**Staphylococcus aureus Transcriptional regulator MraZ (mraZ)**

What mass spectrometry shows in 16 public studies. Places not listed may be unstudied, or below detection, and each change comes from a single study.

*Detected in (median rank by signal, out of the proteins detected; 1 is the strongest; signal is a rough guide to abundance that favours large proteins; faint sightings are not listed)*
- cultured cells	no. 770 of 1500 (11 studies, middle half 690 to 940)

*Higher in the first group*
- pooled human serum (2 h) vs RPMI 1640 medium (2 h) [Staphylococcus aureus strain BPH2819 cultured cells]: 1.6× (n=6)
- A549 cell infection environment vs TSB medium [ciprofloxacin-resistant Staphylococcus aureus (strain NCTC 8325 background)]: 2× (n=3)
- 16 h vs 3 h of growth [cells of Staphylococcus aureus USA300 LAC grown in TSB]: 1.9× (n=4)
- cefazolin (16 µg/mL) vs untreated [Staphylococcus aureus USA300 JE2 cultures in BHI broth]: 2.2× (n=3)
- TiO2 nanotube surface vs plain 3D-printed titanium surface [Staphylococcus aureus NCTC 8325 bacteria adhered to 3D-printed Ti-6Al-4V ELI surfaces for 8 h]: quantified only in TiO2 nanotubes (n=3)

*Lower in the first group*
- Stk1 (pknB) disruption vs control sdrE disruption [Staphylococcus aureus USA300 JE2 transposon mutants grown overnight in Todd Hewitt broth]: 1.5× (n=4)
- ciprofloxacin-resistant vs ciprofloxacin-sensitive strain, both in TSB medium [ciprofloxacin-resistant Staphylococcus aureus (strain NCTC 8325 background) vs ciprofloxacin-sensitive Staphylococcus aureus (strain NCTC 8325 background)]: 1.6× (n=3)
- monensin-resistant mutant 2 vs susceptible parent strain [Staphylococcus aureus USA300 JE2 strains grown in Mueller-Hinton broth]: 1.6× (n=2)
- monensin-resistant mutant 3 vs susceptible parent strain [Staphylococcus aureus USA300 JE2 strains grown in Mueller-Hinton broth]: 2.1× (n=2)
- monensin-resistant mutant 4 vs susceptible parent strain [Staphylococcus aureus USA300 JE2 strains grown in Mueller-Hinton broth]: 1.7× (n=2)

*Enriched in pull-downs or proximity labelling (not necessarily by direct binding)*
- ABP1 probe (2 uM) vs DMSO [activity-based probe pull-downs from Staphylococcus aureus cells]: 2.5× (n=3)